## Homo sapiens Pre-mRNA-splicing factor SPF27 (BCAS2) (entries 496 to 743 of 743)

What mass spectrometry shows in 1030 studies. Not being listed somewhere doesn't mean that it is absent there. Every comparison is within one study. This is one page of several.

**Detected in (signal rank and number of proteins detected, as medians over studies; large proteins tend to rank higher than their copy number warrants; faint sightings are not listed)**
adipose-derived stem cells — #2000 of 3100 (1 study)
lung microvascular endothelial cells — #2400 of 4600 (1 study)
coronary artery smooth muscle cells — #2300 of 4000 (1 study)
OE19 cells — #2000 of 3200 (1 study)
skin fibroblasts — #2400 of 4500 (6 studies, 1400 to 3800)
AML blasts — #2700 of 5800 (2 studies, 1100 to 4400)
jejunal enterocytes — #2800 of 6200 (1 study)
synovial membrane — #3000 of 7000 (1 study)
iPSC-derived astrocytes — #2800 of 6100 (2 studies, 2100 to 3500)
astrocytes (Homo sapiens with Severe acute respiratory syndrome coronavirus 2) — #2700 of 5600 (1 study)
bone marrow mesenchymal stem cells — #3000 of 7100 (1 study)
meibomian gland carcinoma cells — #2200 of 3800 (1 study)
MEG-01 cells — #3100 of 7300 (2 studies, 2100 to 4100)
Caco-2 cells (Homo sapiens with Severe acute respiratory syndrome coronavirus 2) — #2600 of 5100 (4 studies, 2200 to 2900)
umbilical vein endothelial cells — #2700 of 5600 (4 studies, 1500 to 2800)
MCF7-TR cells — #2000 of 3100 (1 study)
urinary bladder — #2500 of 4600 (1 study)
nasal epithelium ALI culture (Homo sapiens with Severe acute respiratory syndrome coronavirus 2) — #2400 of 4300 (1 study)
bile duct — #2500 of 4600 (1 study)
synovial fibroblasts — #2800 of 6000 (1 study)
RPTEC/TERT1 cells — #2100 of 3300 (2 studies, 1800 to 2400)
nasal epithelium ALI culture — #2400 of 4300 (1 study)
IGROV1 cells — #2700 of 5200 (1 study)
astrocytes (Homo sapiens with Human immunodeficiency virus 1 with Severe acute respiratory syndrome coronavirus 2) — #2800 of 5600 (1 study)
SW1463 cells — #3400 of 8600 (1 study)
spleen — #2100 of 3200 (1 study)
intestinal epithelial cell monolayers — #2800 of 5500 (1 study)
RCC4 cells — #3000 of 6300 (1 study)
GP2d cells — #2900 of 6200 (1 study)
choroid plexus organoids — #3000 of 6300 (1 study)
urothelial cells — #3200 of 7500 (1 study)
Purkinje cells — #2200 of 3400 (1 study)
bone marrow mesenchymal stromal cells — #2900 of 5800 (1 study)
urothelial cells (Homo sapiens with BK polyomavirus) — #3300 of 7500 (1 study)
LX-2 cells — #3200 of 7300 (2 studies, 1400 to 5000)
enteroids — #3000 of 6300 (1 study)
trophoblast stem cells — #2700 of 5200 (2 studies, 2100 to 3400)
astrocytes — #2800 of 5600 (1 study)
kidney tubules — #2700 of 5000 (1 study)
head and neck squamous cell carcinoma tumor — #3700 of 9200 (1 study)
microglia — #3300 of 7200 (1 study)
intestinal organoid monolayers (Homo sapiens with microbial community) — #3100 of 6300 (1 study)
C3A cells — #2300 of 3400 (1 study)
exocrine pancreas — #3000 of 5800 (2 studies, 1800 to 4200)
bone marrow stromal stem cells — #2400 of 3700 (1 study)
ECRF24 cells — #2300 of 3300 (1 study)
liver — #2800 of 4900 (11 studies, middle half 2100 to 3500)
CaOV3 cells — #2800 of 5000 (1 study)
glioma stem cells — #3700 of 8500 (2 studies, 2600 to 4700)
kidney tubulointerstitium — #3300 of 6800 (1 study)
NIH:OVCAR-3 cells — #2800 of 4900 (1 study)
LS174T cells — #2800 of 4700 (2 studies, 1500 to 4000)
exocrine pancreas parenchyma — #3100 of 5900 (1 study)
renal proximal tubular epithelial cells (Homo sapiens with BK polyomavirus) — #3500 of 7500 (1 study)
esophagus — #3100 of 5900 (2 studies, 2700 to 3600)
rectal cancer — #2600 of 4000 (1 study)
renal proximal tubular epithelial cells — #3600 of 7500 (1 study)
liver sinusoidal endothelial cells — #3400 of 6800 (1 study)
dermal microvascular endothelial cells — #3400 of 6700 (2 studies, 3000 to 3800)
articular chondrocytes — #3500 of 7200 (1 study)
iPSC-derived microglia — #3300 of 6500 (1 study)
colorectal tumor — #2900 of 5100 (4 studies, 1900 to 3700)
K029A cells — #3400 of 6600 (1 study)
LNCaP AI cells — #3400 of 6700 (1 study)
breast — #3400 of 6600 (2 studies, 2700 to 4000)
blood neutrophils — #2800 of 4400 (4 studies, 2200 to 3100)
kidney — #2600 of 3900 (3 studies, 1700 to 3800)
tumor — #3300 of 6200 (1 study)
organotypic epidermis — #3400 of 6700 (1 study)
dermal fibroblasts — #3200 of 5800 (5 studies, 2500 to 4300)
bronchial epithelial cells — #3100 of 5500 (1 study)
pleura — #3100 of 5500 (1 study)
liver metastasis — #3600 of 7000 (1 study)
colon — #2900 of 4600 (4 studies, 1500 to 3000)
A673 cells — #3300 of 5900 (2 studies, 3000 to 3600)
HCCLM3 cells — #3300 of 5800 (1 study)
2-cell embryo — #3400 of 6100 (1 study)
skin organoid epidermis — #3700 of 7100 (1 study)
dentate gyrus — #3100 of 4900 (1 study)
osteoblasts — #3800 of 7100 (1 study)
vertebra bone marrow — #3300 of 5400 (1 study)
IMR-90 cells — #3900 of 7500 (1 study)
oral squamous cell carcinoma — #3100 of 4600 (1 study)
pancreatic stroma — #3300 of 5300 (1 study)
bronchial epithelial cells (Homo sapiens with Severe acute respiratory syndrome-related coronavirus) — #3400 of 5400 (1 study)
NCI-H929 cells — #4300 of 8500 (1 study)
hepatocytes — #3400 of 5200 (1 study)
prefrontal cortex — #4300 of 8500 (1 study)
pelvis bone marrow — #3500 of 5500 (1 study)
KURAMOCHI cells — #3400 of 5100 (1 study)
bronchial epithelial cells (Homo sapiens with Severe acute respiratory syndrome coronavirus 2) — #3500 of 5400 (1 study)
cholangiocytes — #4200 of 7500 (1 study)
CA1 region of hippocampus — #3500 of 5300 (1 study)
left ventricle — #4000 of 6700 (2 studies, 3300 to 4700)
fibroblasts (Homo sapiens with Murine respirovirus) — #4200 of 7300 (1 study)
placenta barrier model — #4100 of 7000 (1 study)
metastatic pancreatic ductal adenocarcinoma tumor — #4100 of 7000 (1 study)
liver spheroids — #3800 of 5900 (1 study)
jejunal mucosa — #4000 of 6400 (1 study)
anterior lens capsule — #3700 of 5500 (1 study)
kidney cortex — #4000 of 6200 (1 study)
Ishikawa cells — #4200 of 6800 (1 study)
cerebral cortex — #3800 of 5600 (1 study)
white matter — #4500 of 6900 (1 study)
KM12SM cells — #4500 of 6700 (1 study)
pancreatic islets — #4600 of 6900 (1 study)

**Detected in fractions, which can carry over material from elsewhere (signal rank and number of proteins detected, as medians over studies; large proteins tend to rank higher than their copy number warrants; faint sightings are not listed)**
MDA-MB-231 cells, nucleus — #380 of 4600 (1 study)
HEK293 cells, chromatin — #420 of 4500 (1 study)
U2OS cells, microtubule-enriched residue — #340 of 2800 (1 study)
HEK293 cells, Sarkosyl-soluble fraction — #390 of 3300 (1 study)
HAP1 cells, nucleus — #350 of 2400 (1 study)
SU-DHL-5 cells, chromatin — #430 of 3400 (1 study)
BLaER1 cells, chromatin — #520 of 4800 (1 study)
foreskin fibroblasts, nucleus — #540 of 4500 (1 study)
Huh7 cells, polysomes — #270 of 1100 (1 study)
KBM-7 cells, chromatin — #460 of 3200 (1 study)
U2OS cells, chromatin — #500 of 3600 (2 studies, 300 to 700)
HCT116 cells, nucleus — #440 of 2500 (2 studies, 430 to 450)
HEK293 cells, nucleoplasm — #660 of 3700 (2 studies, 650 to 660)
naive pluripotent stem cells, chromatin — #830 of 5600 (1 study)
U2OS cells, nucleus — #620 of 3100 (1 study)
RPE1 cells, chromatin — #810 of 4600 (1 study)
NGP cells, plasma membrane — #1000 of 5500 (1 study)
rhabdomyosarcoma cells, membranes — #930 of 4500 (1 study)
iPSC-derived cardiac fibroblast matrix, decellularized extracellular matrix — #1200 of 5700 (1 study)
HEK293T cells, extracellular vesicles — #1200 of 4200 (1 study)
NB-EBC1 cells, plasma membrane — #1300 of 5000 (1 study)
fibroblasts, nucleus — #1700 of 6600 (1 study)
HEK293T cells, microsomes — #1600 of 6400 (1 study)
fibroblasts, nucleus (Homo sapiens with Murine respirovirus) — #1700 of 6600 (1 study)
HEK293F cells, nucleus — #1500 of 5100 (1 study)

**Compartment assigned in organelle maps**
nucleus — U2OS cells, NCI-H1568 cells, NCI-H1975 cells, NCI-H2009 cells, NCI-H727 cells, Flp-In 293 cells, liver, HEK293 cells, SGBS adipocytes, SGBS preadipocytes, THP-1 cells, iNeurons, CFBE41o- cells

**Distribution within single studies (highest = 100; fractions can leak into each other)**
embryoid bodies 100, induced pluripotent stem cells 77, foreskin fibroblasts 53
HT-29 cells 100, induced pluripotent stem cells 70, RKO cells 55
UT-7 cells 100, HEL92.1.7 cells 99, SET-2 cells 95, NB4 cells 81, down to RS4;11 cells 41
KYSE-270 cells 100, SU.86.86 cells 92, COR-L24 cells 44, TT cells 41
embryonic stem cells 100, 2102Ep cells 84, foreskin fibroblasts 24
PH5CH hepatocytes 100, SNU-182 cells 98, Hep3B cells 84, Huh7 cells 81, down to PLC/PRF/5 cells 35
LPS141 cells 100, A431 cells 85, SK-MEL-147 cells 81, MCF7 cells 75, down to SK-MEL-2 cells 47
MIA PaCa-2 cells 100, Panc 10.05 cells 84, SW1990 cells 70, HPAC cells 66, down to AsPC-1 cells 51
PH5CH-LTm cells 100, PH5CH cells 96, SNU-182 cells 95, PH5CM-LTb1 cells 92, down to PLC/PRF/5 cells 33
fractions of neural stem cells: nucleus 100, whole 37, cytosol 30
fractions of HEK293T cells: microsomes 100, SEC61b-positive ER membrane vesicles 61, whole 51

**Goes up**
FACS-sorted erythroid cells from in vitro differentiation of human CD34+ hematopoietic stem and progenitor cells; orthochromatic stage vs polychromatophilic stage: 2.1× (n=4)
human HFF-1 foreskin fibroblasts; HCMV infection (72 h) vs mock, in ZAP knockout cells: 1.6× (n=4)
H9 human embryonic stem cells differentiating into induced neurons by NGN2 induction; day 6 vs day 0 of neuronal differentiation: 1.3× (n=2)
human induced pluripotent stem cells 201B7 vs human dermal fibroblasts HDF1388 in culture; iPSC 201B7 vs parental dermal fibroblasts: 2.9× (n=3)
intestinal biopsies (ileum or colon) from newly diagnosed, treatment-naive patients and healthy controls; Crohn's disease vs healthy control: 1.8× (n=67)
small extracellular vesicles from the supernatant of human iPSC-derived astrocytes; JC polyomavirus infection (day 14) vs mock infection: quantified only in JCPyV D14 (n=4)
small extracellular vesicles from the supernatant of human iPSC-derived astrocytes; JC polyomavirus infection (day 21) vs mock infection: quantified only in JCPyV D21 (n=4)
small extracellular vesicles from the supernatant of human iPSC-derived astrocytes; JC polyomavirus infection (day 28) vs mock infection: quantified only in JCPyV D28 (n=4)
human iPSC-derived (KOLF2.1J) neurons differentiated for 21 days; HSV-1 (MOI 1, 5 days) vs mock infection: 1.7× (n=3)
human Ff-I01 iPSCs differentiated into hepatocyte-like cells in 2D culture; day 7 of differentiation vs day 0 iPSCs: 1.4× (n=3)
human K029A melanoma cells; chronic BRAF-inhibitor resistant vs parental, both DMSO-treated: 1.4× (n=3)
liver tissue from patients with hepatocellular carcinoma; hepatocellular carcinoma tumor vs adjacent non-tumor tissue: 2.4× (n=124)
formalin-fixed paraffin-embedded liver tissue from patients with hepatocellular carcinoma; lymphocyte-rich hepatocellular carcinoma vs adjacent normal tissue: 1.6× (n=13)
human primary myoblasts from quadriceps muscle; Zika virus Pf13 (48 h) vs mock-infected: quantified only in Pf13 48 h (n=3)
formalin-fixed paraffin-embedded pancreas tissue from people; acinar cell carcinoma vs normal: 2.7× (n=9)
formalin-fixed paraffin-embedded pancreas tissue from people; pancreatoblastoma vs normal: 3× (n=9)
single human PC3 prostate cancer cells; cisplatin-induced drug-resistant cells vs parental: 2.7× (n=72)
human SW620 colorectal cancer cells; oxaliplatin vs untreated, both with scramble siRNA: 2.2× (n=3)

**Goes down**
human A549 lung adenocarcinoma cells; dexamethasone (1 µM, 48 h) vs untreated: 1.6× (n=4)
primary human brain microvascular endothelial cells; paraquat (100 µM, 24 h) vs untreated: 2.4× (n=3)
cortical neurons differentiated from human induced pluripotent stem cells vs neural progenitor cells differentiated from human induced pluripotent stem cells; neurons vs neural progenitor cells: 1.8× (n=6)
10-week cortical organoids differentiated from human induced pluripotent stem cells vs human induced pluripotent stem cells (UCLiOO017-A-1 line); cortical organoids (BrainPhys medium) vs undifferentiated iPSCs: 1.9× (n=3)
human induced pluripotent stem cells undergoing hepatogenic differentiation; day 12 of hepatogenic differentiation vs day 0 undifferentiated: 2.3× (n=4)
human induced pluripotent stem cells undergoing hepatogenic differentiation; day 12 of HC3X differentiation vs day 0 undifferentiated: 2.4× (n=4)
human induced pluripotent stem cells undergoing hepatogenic differentiation; day 20 of HC3X differentiation vs day 0 undifferentiated: 2.9× (n=4)
human HT-1080 fibrosarcoma cells; miR-940 overexpression vs control pre-miR transfection: 1.7× (n=4)
human hiPSC-derived Ngn2-induced neurons vs human hiPSCs; Ngn2-induced neurons (18 days) vs hiPSCs: 4.5× (n=2)
human iPSC-derived cells carrying doxycycline-inducible NGN2, cultured feeder-free; day 14 of neuronal induction vs undifferentiated iPSCs: 1.5× (n=3)
human iPSC-derived cardiomyocytes; day 60 vs day 5 of maturation, wild type: 2.9× (n=3)
human iPSC-derived cardiomyocytes; day 60 vs day 5 of maturation, cTnC D65A mutant: 5.8× (n=3)
human iPSC-derived endothelial cells vs human induced pluripotent stem cells; iPSC-derived endothelial cells (day 21) vs undifferentiated iPSCs: 2.6× (n=3)
human Ff-I01 iPSCs differentiated into hepatocyte-like cells in 2D culture; day 21 of differentiation vs day 0 iPSCs: 2.1× (n=3)
lysosomes isolated by Lyso-IP from human K562 CRISPRi cells (total lysosomal extract); ATP6V1E1 knockdown vs non-targeting control: 2.2× (n=3)
immortalized human KM155C25 skeletal muscle satellite cells; differentiation day 4 (96 h) vs proliferating myoblasts (day -1): 1.4× (n=3)
left ventricular myocardial tissue of human adults; aortic valve stenosis vs mitral valve regurgitation: 1.6× (n=17)
human LNCaP prostate cancer cells vs human RWPE-1 benign prostate epithelial cells; LNCaP prostate cancer cells vs benign RWPE-1 cells, both in MEM: 1.9× (n=3)
cytosolic fraction of human MB135 myoblasts with inducible PABPN1 Ala16; doxycycline-induced expanded PABPN1 (Ala16) vs vehicle: 1.8× (n=3)
human MDA-MB-231 breast cancer cells; palbociclib (7 days) vs DMSO, in serum-containing medium: 2.2× (n=2)
human MDA-MB-231 breast cancer cells; palbociclib (7 days) vs DMSO, serum-free medium for the last 24 h: 1.8× (n=3)
human MDA-MB-231 triple-negative breast cancer cells; radioresistant vs parental (radiosensitive): quantified only in parental (n=3)
CD14+ monocytes purified from human peripheral blood and cultured 4 h in RPMI with 5% FCS; LPS (100 ng/ml, 4 h) vs unstimulated: 2.2× (n=5)
human PC3 prostate cancer cells vs human RWPE-1 benign prostate epithelial cells; PC3 prostate cancer cells vs benign RWPE-1 cells, both in MEM: 1.7× (n=3)
human ReNcell neural stem cells differentiated into neurons; day 3 vs day 0 of neuronal induction, 2D culture: 1.4× (n=2)
human ReNcell neural stem cells differentiated into neurons; day 8 vs day 0 of neuronal induction, 2D culture: 1.6× (n=2)
human ReNcell neural stem cells differentiated into neurons; day 18 vs day 0 of neuronal induction, 2D culture: 1.9× (n=2)

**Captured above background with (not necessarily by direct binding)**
RIME pull-downs from human 42D enzalutamide-resistant prostate cancer cells; ARNTL pull-down vs IgG, enzalutamide-resistant 42D cells: 4.6× (n=4)
streptavidin pull-downs of biotinylated proteins from human AD-293 cells transiently expressing BirA* fusions, grown with biotin; BirA*-TLK2 pull-down vs BirA* alone: 2.2× (n=9)
Sid-bait resin pull-downs from human cultured cells; Sid bait pull-down vs resin without bait, monensin-treated cells: 4.1× (n=3)
streptavidin pull-downs from human cells expressing miniTurbo-OPTN-GFP; biotin labeling vs no biotin, both after bafilomycin A1 pretreatment: 4.1× (n=4)
streptavidin pull-downs of biotinylated proteins from fixed human cultured cells; XIST RNA FISH+ labeling vs control: 2.6× (n=3)
streptavidin pull-downs from human HCT116 cells expressing TurboID-MCL1 vs streptavidin pull-downs from human HCT116 cells expressing TurboID-GFP; TurboID-MCL1 pull-down vs TurboID-GFP alone: 19× (n=3)
anti-GFP pull-downs from human HEK293 cells expressing ZCCHC4-GFP vs anti-GFP pull-downs from human HEK293 cells expressing GFP; ZCCHC4-GFP pull-down vs GFP alone: 3× (n=6)
APEX proximity-labelling streptavidin pull-downs from human HEK293 cells expressing mu-opioid receptor; EYA4-APEX vs cytosolic APEX: 7.3× (n=3)
streptavidin pull-downs of biotinylated proteins from human HEK293 Flp-In T-REx cells expressing Myc-UltraID constructs; full-length RNPS1-UltraID vs NLS-UltraID control: quantified only in RNPS1 full-length (n=4)
anti-FLAG pull-downs from human HEK293 cells transfected with FLAG-tagged constructs; FLAG-POLR3B wild type pull-down vs empty FLAG vector, both with riluzole: quantified only in WT riluzole (n=3)
streptavidin pull-downs from human HEK293 cells; EHMT2-BirA*Flag pull-down vs BirA*Flag alone: 4.4× (n=3)
streptavidin pull-downs from human HEK293 cells; BirA*Flag-tLT330 pull-down vs BirA*Flag alone: 3.4× (n=3)
streptavidin pull-downs from human HEK293 cells; tLT330-BirA*Flag pull-down vs BirA*Flag alone: 3.6× (n=3)
anti-GFP pull-downs from human HEK293T cells transiently expressing GFP-fusion proteins; GFP-TRIB3 N-terminal deletion pull-down vs GFP alone: quantified only in TRIB3 dN (n=3)
anti-GFP pull-downs from human HEK293T cells transiently expressing GFP-fusion proteins; GFP-TRIB3 C-terminal deletion pull-down vs GFP alone: quantified only in TRIB3 dC (n=3)
Strep pull-downs from human HEK293T cells; Strep-Nsp8 (with Nsp7) pull-down vs mock-transfected control pull-down: 4.8× (n=3)
streptavidin pull-downs of biotinylated proteins from human HEK-293T cells expressing BioID2; MAP4K4-BioID2 (C-terminal fusion) pull-down vs BioID2 alone: 4.8× (n=3)
streptavidin pull-downs of biotinylated proteins from human HEK-293T cells expressing BioID2; BioID2-MAP4K4 (N-terminal fusion) pull-down vs BioID2 alone: 5.2× (n=3)
anti-GFP pull-downs from human HEK293T cells expressing EGFP-RBM10 vs anti-GFP pull-downs from human HEK293T cells expressing EGFP; EGFP-RBM10 pull-down vs EGFP alone, both untreated: quantified only in RBM10 untreated (n=3)
anti-HA pull-downs from human HEK293T cells; HA-NS1 (F103/M106, G184) pull-down vs untransfected control: 3.8× (n=4)
anti-HA pull-downs from human HEK293T cells; full-length HA-NS1 (PR8, S103/I106, G184) pull-down vs untransfected control: 3.6× (n=4)
streptavidin pull-downs from human HEK293T cells expressing miniTurbo; G4PID pull-down vs miniTurbo alone: quantified only in G4PID (n=3)
anti-FLAG pull-downs from human HEK293T cells transfected with N-terminal Strep-Flag-tagged constructs; CEP70 CC1-2 fragment pull-down vs RAF1 control pull-down: 2.4× (n=6)
RIME pull-downs from human LNCaP prostate cancer cells; ARNTL pull-down vs IgG, cells in FBS: 2.5× (n=4)
RIME pull-downs from human LNCaP prostate cancer cells; ARNTL pull-down vs IgG, cells treated with enzalutamide for 48 h: 3× (n=4)
co-immunoprecipitations from nuclear fractions of human LNCaP-AR cells; anti-BAF155 pull-down vs rabbit IgG control: quantified only in BAF155 LNCaP-AR (n=2)
anti-Flag BAR pull-downs from human MCF7-Tet-Off cells with inducible ERα-Flag; ERα-Flag BAR without doxycycline vs with doxycycline (ERα-Flag silenced): 3× (n=3)
BAR pull-downs from human MCF7 cells; ERα BAR vs no-primary-antibody control: 11× (n=3)
RIME pull-downs from human MCF-7 cells; TRIM24 pull-down vs IgG: quantified only in MCF-7 TRIM24 (n=4)
anti-GFP pull-downs from human MDA-MB-231 cells expressing SRSF7-GFP vs anti-GFP pull-downs from human MDA-MB-231 cells expressing GFP; SRSF7-GFP pull-down vs GFP alone, both with DMSO-free untreated cells: 11× (n=4)
anti-FLAG pull-downs from human MDA-MB-231 cells; SpCas9-Flag pull-down vs empty-vector control pull-down: 6.4× (n=3)
anti-IgG, anti-CXXC1 and anti-SETD1 immunoprecipitations from human multiple myeloma cells; CXXC1 pull-down vs IgG control: 2.8× (n=4)
anti-EVI1 immunoprecipitates from nuclear lysates of human MUTZ3 cells vs IgG control immunoprecipitates from nuclear lysates of human MUTZ3 cells; EVI1 IP vs IgG IP, in 4x PLASS control cells: quantified only in EVI1 IP PLASS (n=3)
RIME pull-downs from human OCI-Ly7 lymphoma cells; anti-PCGF6 pull-down vs rabbit IgG, DMSO-treated cells: 3× (n=4)
nucleic acid affinity pull-downs from lysates of human THP-1 cells; poly(I:C) vs poly(C): 5.6× (n=4)
pull-downs from nuclear and chromatin lysates of human THP-1 cells; CDK11 pull-down vs rabbit IgG, DMSO-treated cells: quantified only in CDK11 DMSO (n=3)
pull-downs from nuclear and chromatin lysates of human THP-1 cells; CDK11 pull-down vs rabbit IgG, OTS964-treated cells: quantified only in CDK11 OTS964 (n=3)
anti-HA pull-downs of the chromatin fraction from human U2OS SPT6-AID cells; HA-RPB3 pull-down vs untagged control pull-down: 2.1× (n=3)
immunoprecipitates from human U2OS cells; MCL1 pull-down vs control IgG, in HUWE1 siRNA cells: quantified only in MCL1 IP, HUWE1 knockdown (n=3)
RIME chromatin pull-downs from human VCaP cells; SUMO2/3 pull-down vs IgG control pull-down, vehicle-treated: 13× (n=3)
RIME chromatin pull-downs from human VCaP cells; AR pull-down vs normal rabbit serum control pull-down, both with DHT for 2 h: quantified only in AR DMSO DHT (n=3)

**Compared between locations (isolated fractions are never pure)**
Homo sapiens; embryonal carcinoma cells vs foreskin fibroblasts: 2.9× higher (n=3)
Homo sapiens A549 cells; late vs early endosomes, infected without amphotericin B: 1.6× lower (n=3)
archival FFPE triple-negative breast cancer tissue, laser-microdissected cellular neighborhoods; immune-enriched vs tumor-enriched cellular neighborhood: 1.5× lower (n=4)
Homo sapiens CD4+ T cells; nucleus vs cytosol, resting cells: 6.9× higher (n=3)
Homo sapiens cultured cells; nucleus vs cytoplasm in mock-infected cells: 32× higher (n=4)
Homo sapiens; embryonic stem cells vs foreskin fibroblasts: 3.4× higher (n=3)
Homo sapiens; fibroblasts vs iPSCs: 1.4× lower (n=3)
Homo sapiens foreskin fibroblasts; nuclear vs cytoplasmic fraction, mock-infected: 25× higher (n=3)
Homo sapiens HEK293F cells; nuclear fraction vs cytoplasmic fraction: 8.9× higher (n=4)
human HEK293T cells expressing cleavable epitope-tagged SEC61b; microsomes vs cell lysate: 1.9× higher (n=3)
Homo sapiens; HepG2 cells vs PH5CH hepatocytes: 1.7× lower (n=3)
Homo sapiens; HT-29 cells vs iPSCs: 1.4× higher (n=3)
Homo sapiens; Huh-7 Lunet hepatoma cells vs HEK293 cells: 1.9× lower (n=4)
Homo sapiens iPSC-derived cortical neurons; neurites vs somata, wild-type ZNF804A: 1.9× lower (n=5)
Homo sapiens; KURAMOCHI vs OVSAHO cells: 1.8× lower (n=6)
sorted cells of the IDH1-mutant astrocytoma-derived line LGG275 after growth factor withdrawal; CD44-negative GLAST-negative oligodendrocyte-like cells vs CD44-positive GLAST-positive astrocyte-like cells: 1.5× higher (n=3)
laser-microdissected formalin-fixed paraffin-embedded lung sections from people with idiopathic pulmonary fibrosis; blood vessels vs alveoli: 6.6× higher (n=3)
human neural stem cells; nucleus vs whole cell input: 2.6× higher (n=4)
human neural stem cells; nucleus vs cytosol: 3.1× higher (n=4)